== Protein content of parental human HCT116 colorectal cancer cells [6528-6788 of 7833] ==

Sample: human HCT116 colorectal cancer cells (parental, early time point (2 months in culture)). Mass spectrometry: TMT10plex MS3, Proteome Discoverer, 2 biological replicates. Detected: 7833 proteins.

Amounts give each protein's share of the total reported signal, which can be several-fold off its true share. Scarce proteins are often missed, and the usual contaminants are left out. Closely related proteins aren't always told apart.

gene name	protein name	amount (ppm)	seen in
SETD6	N-lysine methyltransferase SETD6	5.7	2/2
RAD17	Cell cycle checkpoint protein RAD17	5.7	2/2
CFAP418	Cilia- and flagella-associated protein 418	5.7	2/2
PFKFB4	6-phosphofructo-2-kinase/fructose-2,6-bisphosphatase 4	5.6	2/2
ARHGAP19	Rho GTPase-activating protein 19	5.6	2/2
AEBP2	Zinc finger protein AEBP2	5.6	2/2
TMCO3	Transmembrane and coiled-coil domain-containing protein 3	5.6	2/2
ZFYVE27	Protrudin	5.6	2/2
PLEKHF1	Pleckstrin homology domain-containing family F member 1	5.6	2/2
ZKSCAN8	Zinc finger protein with KRAB and SCAN domains 8	5.6	2/2
CLSTN1	Calsyntenin-1	5.6	1/2
PSRC1	Proline/serine-rich coiled-coil protein 1	5.6	2/2
ATP9A	Probable phospholipid-transporting ATPase IIA	5.6	2/2
PSEN1	Presenilin-1	5.6	2/2
BLOC1S4	Biogenesis of lysosome-related organelles complex 1 subunit 4	5.6	2/2
MZT2A	Mitotic-spindle organizing protein 2A	5.6	2/2
ATAT1	Alpha-tubulin N-acetyltransferase 1	5.6	2/2
TRIM36	E3 ubiquitin-protein ligase TRIM36	5.6	2/2
POT1	Protection of telomeres protein 1	5.6	2/2
GNPTAB	N-acetylglucosamine-1-phosphotransferase subunits alpha/beta	5.6	2/2
SLC43A3	Equilibrative nucleobase transporter 1	5.6	2/2
ZUP1	Zinc finger-containing ubiquitin peptidase 1	5.5	2/2
ZNF7	Zinc finger protein 7	5.5	2/2
JCAD	Junctional cadherin 5-associated protein	5.5	2/2
WDR13	WD repeat-containing protein 13	5.5	2/2
PLA2G15	Lysosomal phospholipase A and acyltransferase	5.5	2/2
MSL2	E3 ubiquitin-protein ligase MSL2	5.5	2/2
CDKN3	Cyclin-dependent kinase inhibitor 3	5.5	2/2
ERN1	Serine/threonine-protein kinase/endoribonuclease IRE1	5.5	1/2
ATXN1L	Ataxin-1-like	5.5	2/2
WNK2	Serine/threonine-protein kinase WNK2	5.5	2/2
CCNY	Cyclin-Y	5.5	2/2
PBX2	Pre-B-cell leukemia transcription factor 2	5.5	2/2
P3H3	Prolyl 3-hydroxylase 3	5.5	2/2
DMAC2L	ATP synthase subunit s, mitochondrial	5.5	2/2
RXRA	Retinoic acid receptor RXR-alpha	5.5	2/2
GPR180	Integral membrane protein GPR180	5.5	2/2
ATL1	Atlastin-1	5.5	2/2
SLC12A9	Solute carrier family 12 member 9	5.4	2/2
TMEM51	Transmembrane protein 51	5.4	1/2
RHOQ	Rho-related GTP-binding protein RhoQ	5.4	2/2
ZBTB14	Zinc finger and BTB domain-containing protein 14	5.4	2/2
RAPGEF1	Rap guanine nucleotide exchange factor 1	5.4	2/2
PLAUR	Urokinase plasminogen activator surface receptor	5.4	2/2
PDSS2	All trans-polyprenyl-diphosphate synthase PDSS2	5.4	2/2
IQSEC2	IQ motif and SEC7 domain-containing protein 2	5.4	2/2
ABCC5	ATP-binding cassette sub-family C member 5	5.4	2/2
ITM2B	Integral membrane protein 2B	5.4	2/2
FN3K	Fructosamine-3-kinase	5.4	2/2
EPC2	Enhancer of polycomb homolog 2	5.4	2/2
PACS2	Phosphofurin acidic cluster sorting protein 2	5.4	2/2
BARD1	BRCA1-associated RING domain protein 1	5.4	2/2
FAM171A1	Protein FAM171A1	5.4	2/2
MAPK12	Mitogen-activated protein kinase 12	5.4	2/2
TMUB2	Transmembrane and ubiquitin-like domain-containing protein 2	5.4	2/2
SMIM7	Small integral membrane protein 7	5.4	1/2
SRR	Serine racemase	5.3	2/2
LARGE2	Xylosyl- and glucuronyltransferase LARGE2	5.3	1/2
NOP10	H/ACA ribonucleoprotein complex subunit 3	5.3	2/2
CENPM	Centromere protein M	5.3	1/2
ARMCX5	Armadillo repeat-containing X-linked protein 5	5.3	2/2
ITFG1	T-cell immunomodulatory protein	5.3	2/2
ZFP36L2	mRNA decay activator protein ZFP36L2	5.3	2/2
RTEL1	Regulator of telomere elongation helicase 1	5.3	2/2
THAP4	Peroxynitrite isomerase THAP4	5.3	2/2
ANTXR1	Anthrax toxin receptor 1	5.3	2/2
GSDME	Gasdermin-E	5.3	2/2
DHTKD1	2-oxoadipate dehydrogenase complex component E1	5.3	2/2
RNASEH1	Ribonuclease H1	5.3	2/2
TMEM102	Transmembrane protein 102	5.3	2/2
SCAPER	S phase cyclin A-associated protein in the endoplasmic reticulum	5.3	2/2
WDR59	GATOR2 complex protein WDR59	5.3	2/2
NRGN	Neurogranin	5.3	2/2
PPRC1	Peroxisome proliferator-activated receptor gamma coactivator-related protein 1	5.3	2/2
NBR1	Next to BRCA1 gene 1 protein	5.3	2/2
EEPD1	Endonuclease/exonuclease/phosphatase family domain-containing protein 1	5.3	2/2
ARHGEF17	Rho guanine nucleotide exchange factor 17	5.3	2/2
ITPKC	Inositol-trisphosphate 3-kinase C	5.3	2/2
C2CD2L	Phospholipid transfer protein C2CD2L	5.3	2/2
C1orf50	Uncharacterized protein C1orf50	5.3	2/2
CBLC	E3 ubiquitin-protein ligase CBL-C	5.3	2/2
SNX15	Sorting nexin-15	5.2	2/2
ARHGAP45	Rho GTPase-activating protein 45	5.2	2/2
TGFB1I1	Transforming growth factor beta-1-induced transcript 1 protein	5.2	2/2
ARHGAP39	Rho GTPase-activating protein 39	5.2	2/2
DNMT3B	DNA (cytosine-5)-methyltransferase 3B	5.2	2/2
TMEM135	Transmembrane protein 135	5.2	2/2
SEMA4D	Semaphorin-4D	5.2	2/2
VRK3	Serine/threonine-protein kinase VRK3	5.2	2/2
TULP3	Tubby-related protein 3	5.2	2/2
RNF41	E3 ubiquitin-protein ligase NRDP1	5.2	2/2
GNG7	Guanine nucleotide-binding protein G(I)/G(S)/G(O) subunit gamma-7	5.2	2/2
MRPL42	Large ribosomal subunit protein mL42	5.2	2/2
ENPP1	Ectonucleotide pyrophosphatase/phosphodiesterase family member 1	5.1	2/2
SESTD1	SEC14 domain and spectrin repeat-containing protein 1	5.1	2/2
TIMM10B	Mitochondrial import inner membrane translocase subunit Tim10 B	5.1	2/2
PGS1	CDP-diacylglycerol--glycerol-3-phosphate 3-phosphatidyltransferase, mitochondrial	5.1	2/2
MMP14	Matrix metalloproteinase-14	5.1	2/2
GATAD1	GATA zinc finger domain-containing protein 1	5.1	2/2
TAF11	Transcription initiation factor TFIID subunit 11	5.1	2/2
USP12	Ubiquitin carboxyl-terminal hydrolase 12	5.1	2/2
TSTD2	Thiosulfate sulfurtransferase/rhodanese-like domain-containing protein 2	5.1	2/2
UBOX5	RING finger protein 37	5.1	1/2
PECR	Peroxisomal trans-2-enoyl-CoA reductase	5.1	2/2
CDCA4	Cell division cycle-associated protein 4	5.1	2/2
TMOD2	Tropomodulin-2	5.1	2/2
ASB1	Ankyrin repeat and SOCS box protein 1	5.1	2/2
KLHL8	Kelch-like protein 8	5.1	1/2
APBA3	Amyloid-beta A4 precursor protein-binding family A member 3	5.1	2/2
ARMC5	Armadillo repeat-containing protein 5	5.1	2/2
ALG10	Dol-P-Glc:Glc(2)Man(9)GlcNAc(2)-PP-Dol alpha-1,2-glucosyltransferase	5.1	1/2
FAM234B	Protein FAM234B	5.1	2/2
CRAT	Carnitine O-acetyltransferase	5	2/2
CLCN5	H(+)/Cl(-) exchange transporter 5	5	2/2
EPDR1	Mammalian ependymin-related protein 1	5	2/2
SCARA3	Scavenger receptor class A member 3	5	1/2
NPRL2	GATOR1 complex protein NPRL2	5	2/2
RBAK	RB-associated KRAB zinc finger protein	5	2/2
WARS2	Tryptophan--tRNA ligase, mitochondrial	5	2/2
SULT1A4	Sulfotransferase 1A4	5	2/2
ZFP1	Zinc finger protein 1 homolog	5	2/2
DTWD2	tRNA-uridine aminocarboxypropyltransferase 2	5	2/2
TICAM1	TIR domain-containing adapter molecule 1	4.9	2/2
PCBP4	Poly(rC)-binding protein 4	4.9	2/2
IFT80	Intraflagellar transport protein 80 homolog	4.9	2/2
CEP162	Centrosomal protein of 162 kDa	4.9	1/2
RBKS	Ribokinase	4.9	2/2
LTBP3	Latent-transforming growth factor beta-binding protein 3	4.9	2/2
CCDC82	Coiled-coil domain-containing protein 82	4.9	2/2
CCDC88C	Protein Daple	4.9	2/2
NPHP4	Nephrocystin-4	4.9	2/2
MTMR10	Myotubularin-related protein 10	4.9	2/2
ANKRD27	Ankyrin repeat domain-containing protein 27	4.9	2/2
CENPQ	Centromere protein Q	4.9	2/2
NET1	Neuroepithelial cell-transforming gene 1 protein	4.9	2/2
SLC25A28	Mitoferrin-2	4.9	2/2
PPP2R3A	Serine/threonine-protein phosphatase 2A regulatory subunit B'' subunit alpha	4.9	2/2
SENP1	Sentrin-specific protease 1	4.9	2/2
PPT2	Lysosomal thioesterase PPT2	4.9	2/2
MLLT10	Protein AF-10	4.8	2/2
FCSK	L-fucose kinase	4.8	2/2
GBA2	Non-lysosomal glucosylceramidase	4.8	2/2
SAP30L	Histone deacetylase complex subunit SAP30L	4.8	2/2
AFF1	AF4/FMR2 family member 1	4.8	2/2
CCP110	Centriolar coiled-coil protein of 110 kDa	4.8	2/2
C12orf60	Uncharacterized protein C12orf60	4.8	2/2
DEPDC5	GATOR1 complex protein DEPDC5	4.8	2/2
ARHGAP26	Rho GTPase-activating protein 26	4.8	2/2
LACTB	Serine beta-lactamase-like protein LACTB, mitochondrial	4.8	2/2
MTFR2	Mitochondrial fission regulator 2	4.8	2/2
SVBP	Small vasohibin-binding protein	4.7	2/2
STXBP5	Syntaxin-binding protein 5	4.7	2/2
ABAT	4-aminobutyrate aminotransferase, mitochondrial	4.7	2/2
CASP9	Caspase-9	4.7	1/2
TROAP	Tastin	4.7	2/2
MAP3K5	Mitogen-activated protein kinase kinase kinase 5	4.7	2/2
TMEM68	DGAT1/2-independent enzyme synthesizing storage lipids	4.7	1/2
TMEM160	Transmembrane protein 160	4.7	2/2
CTHRC1	Collagen triple helix repeat-containing protein 1	4.7	2/2
DGKH	Diacylglycerol kinase eta	4.7	2/2
TRAPPC14	Trafficking protein particle complex subunit 14	4.7	2/2
ADCY3	Adenylate cyclase type 3	4.7	2/2
OMA1	Metalloendopeptidase OMA1, mitochondrial	4.7	1/2
B4GALT1	Beta-1,4-galactosyltransferase 1	4.7	2/2
PJA2	E3 ubiquitin-protein ligase Praja-2	4.7	2/2
DTX2	Probable E3 ubiquitin-protein ligase DTX2	4.7	2/2
FBXL3	F-box/LRR-repeat protein 3	4.7	1/2
STX16	Syntaxin-16	4.6	2/2
KLF5	Krueppel-like factor 5	4.6	2/2
S100A8	Protein S100-A8	4.6	1/2
CEP112	Centrosomal protein of 112 kDa	4.6	2/2
KIF13A	Kinesin-like protein KIF13A	4.6	2/2
OGDHL	2-oxoglutarate dehydrogenase-like, mitochondrial	4.6	2/2
AGFG2	Arf-GAP domain and FG repeat-containing protein 2	4.6	2/2
AP3M2	AP-3 complex subunit mu-2	4.6	2/2
MOB2	MOB kinase activator 2	4.6	2/2
NFKBIA	NF-kappa-B inhibitor alpha	4.6	1/2
RIOX1	Ribosomal oxygenase 1	4.6	2/2
ZXDC	Zinc finger protein ZXDC	4.6	1/2
MAN2B2	Epididymis-specific alpha-mannosidase	4.6	2/2
CRTC1	CREB-regulated transcription coactivator 1	4.6	2/2
ACVR1	Activin receptor type-1	4.6	2/2
SNTB1	Beta-1-syntrophin	4.6	2/2
IRF9	Interferon regulatory factor 9	4.6	2/2
GAS2L3	GAS2-like protein 3	4.6	1/2
HOXB4	Homeobox protein Hox-B4	4.6	2/2
ZNF121	Zinc finger protein 121	4.6	2/2
ITPKA	Inositol-trisphosphate 3-kinase A	4.6	2/2
FBXL15	F-box/LRR-repeat protein 15	4.5	2/2
PPFIA2	Liprin-alpha-2	4.5	2/2
PEX13	Peroxisomal membrane protein PEX13	4.5	1/2
RERE	Arginine-glutamic acid dipeptide repeats protein	4.5	2/2
AHCYL2	Adenosylhomocysteinase 3	4.5	2/2
MMACHC	Cyanocobalamin reductase / alkylcobalamin dealkylase	4.5	1/2
H2AC21	Histone H2A type 2-B	4.5	2/2
FAM222B	Protein FAM222B	4.5	2/2
M1AP	Meiosis 1 arrest protein	4.5	1/2
RGL3	Ral guanine nucleotide dissociation stimulator-like 3	4.5	2/2
CUL7	Cullin-7	4.5	2/2
ZNF587	Zinc finger protein 587	4.5	1/2
IMMP2L	Mitochondrial inner membrane protease subunit 2	4.5	1/2
ECSIT	Evolutionarily conserved signaling intermediate in Toll pathway, mitochondrial	4.5	2/2
PACSIN1	Protein kinase C and casein kinase substrate in neurons protein 1	4.5	2/2
TRAF3IP1	TRAF3-interacting protein 1	4.5	2/2
RUFY2	RUN and FYVE domain-containing protein 2	4.4	2/2
ZNF106	Zinc finger protein 106	4.4	2/2
ZFYVE9	Zinc finger FYVE domain-containing protein 9	4.4	2/2
RUNX3	Runt-related transcription factor 3	4.4	2/2
TMEM131L	Transmembrane protein 131-like	4.4	2/2
IRX4	Iroquois-class homeodomain protein IRX-4	4.4	2/2
CNTRL	Centriolin	4.4	1/2
TTC8	Tetratricopeptide repeat protein 8	4.4	1/2
TTC14	Tetratricopeptide repeat protein 14	4.4	1/2
RASAL1	RasGAP-activating-like protein 1	4.4	2/2
ANKRD39	Ankyrin repeat domain-containing protein 39	4.4	2/2
S100A9	Protein S100-A9	4.4	1/2
WDR20	WD repeat-containing protein 20	4.4	2/2
GK	Glycerol kinase	4.4	2/2
MTG2	Mitochondrial ribosome-associated GTPase 2	4.4	2/2
COX11	Cytochrome c oxidase assembly protein COX11, mitochondrial	4.4	1/2
ARRDC1	Arrestin domain-containing protein 1	4.4	2/2
CERCAM	Inactive glycosyltransferase 25 family member 3	4.4	2/2
SMIM13	Small integral membrane protein 13	4.3	1/2
RAB11A	Ras-related protein Rab-11A	4.3	1/2
SLC5A3	Sodium/myo-inositol cotransporter	4.3	2/2
ASAP2	Arf-GAP with SH3 domain, ANK repeat and PH domain-containing protein 2	4.3	2/2
PERP	p53 apoptosis effector related to PMP-22	4.3	1/2
SUMO4	Small ubiquitin-related modifier 4	4.3	2/2
FBXW9	F-box/WD repeat-containing protein 9	4.3	2/2
LYZ	Lysozyme C	4.3	1/2
LIN9	Protein lin-9 homolog	4.3	2/2
CEBPG	CCAAT/enhancer-binding protein gamma	4.3	1/2
PPP1R11	E3 ubiquitin-protein ligase PPP1R11	4.3	2/2
PIK3AP1	Phosphoinositide 3-kinase adapter protein 1	4.3	2/2
TM2D3	TM2 domain-containing protein 3	4.3	1/2
PRKAG2	5'-AMP-activated protein kinase subunit gamma-2	4.3	2/2
GPN3	GPN-loop GTPase 3	4.3	2/2
NAA40	N-alpha-acetyltransferase 40	4.2	1/2
EPC1	Enhancer of polycomb homolog 1	4.2	2/2
CUEDC1	CUE domain-containing protein 1	4.2	2/2
POP5	Ribonuclease P/MRP protein subunit POP5	4.2	2/2
ATG2A	Autophagy-related protein 2 homolog A	4.2	1/2
JADE3	Protein Jade-3	4.2	2/2
RAB3IL1	Guanine nucleotide exchange factor for Rab-3A	4.2	2/2
CCDC167	Coiled-coil domain-containing protein 167	4.2	1/2
NUDT18	8-oxo-dGDP phosphatase NUDT18	4.2	2/2
POLK	DNA polymerase kappa	4.2	2/2
C7orf25	UPF0415 protein C7orf25	4.2	2/2
RINL	Ras and Rab interactor-like protein	4.2	1/2
SYNGR3	Synaptogyrin-3	4.2	2/2
DZIP1	Cilium assembly protein DZIP1	4.2	1/2
DMXL2	DmX-like protein 2	4.2	2/2
SLC43A2	Large neutral amino acids transporter small subunit 4	4.2	1/2
ALDH3B1	Aldehyde dehydrogenase family 3 member B1	4.2	2/2
KMT2D	Histone-lysine N-methyltransferase 2D	4.2	2/2
BAHD1	Bromo adjacent homology domain-containing 1 protein	4.2	2/2
PACC1	Proton-activated chloride channel	4.2	2/2
DEPDC7	DEP domain-containing protein 7	4.2	1/2
ALDH1A1	Aldehyde dehydrogenase 1A1	4.2	1/2
LRR1	Leucine-rich repeat protein 1	4.2	2/2
SCAP	Sterol regulatory element-binding protein cleavage-activating protein	4.1	2/2